Title: 4-hydroxy-3-methylbut-2-enyl diphosphate reductase (ispH) in Bacillus subtilis

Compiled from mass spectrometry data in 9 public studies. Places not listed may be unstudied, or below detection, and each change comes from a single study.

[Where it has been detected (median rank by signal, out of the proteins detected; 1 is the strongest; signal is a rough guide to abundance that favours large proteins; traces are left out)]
* pellicle biofilm — rank 670 of 2500 (1 study)
* cultured cells — rank 660 of 1700 (6 studies, 480 to 860)
* spores and germinating cells — rank 780 of 1500 (1 study)
* spores — rank 1100 of 1800 (1 study)

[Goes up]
* 3% ethanol (60 min) vs untreated [Bacillus subtilis PY79 wild-type cells]: 3.2x (n=3)
* 3% ethanol (60 min) vs untreated, in stressosome deletion strain [Bacillus subtilis PY79 cells with clean deletion of rsbRA-rsbS and all other stressosome components]: 2.8x (n=3)
* 3% ethanol (60 min) vs untreated, in rsbRA/rsbS stop-codon strain [Bacillus subtilis PY79 cells with stop codons in rsbRA and rsbS and deletion of other stressosome components]: 2.7x (n=3)
* ymcA deletion vs wild type, late exponential phase [Bacillus subtilis 168 cells grown in LB]: 1.6x (n=4)
* ymcA deletion vs (p)ppGpp0 parent, late exponential phase [Bacillus subtilis 168 cells grown in LB]: 1.8x (n=4)

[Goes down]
* 20 h vs 8 h of biofilm growth [pellicle biofilm of Bacillus subtilis NCIB 3610]: 3.3x (n=3)
* 32 h vs 8 h of biofilm growth [pellicle biofilm of Bacillus subtilis NCIB 3610]: 2.4x (n=3)